A0A0D9R6G9 Cystatin domain-containing protein, Chlorocebus sabaeus

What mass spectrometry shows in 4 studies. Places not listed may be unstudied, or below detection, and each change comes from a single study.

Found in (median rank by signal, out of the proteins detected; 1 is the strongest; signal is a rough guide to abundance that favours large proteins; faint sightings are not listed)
  COS-7 cells	#1400 of 7900 (1 study)
  Vero E6 cells (Chlorocebus sabaeus with Severe acute respiratory syndrome coronavirus 2)	#1700 of 4400 (3 studies, 1300 to 2200)
  Vero E6 cells	#2100 of 5100 (2 studies, 1400 to 2800)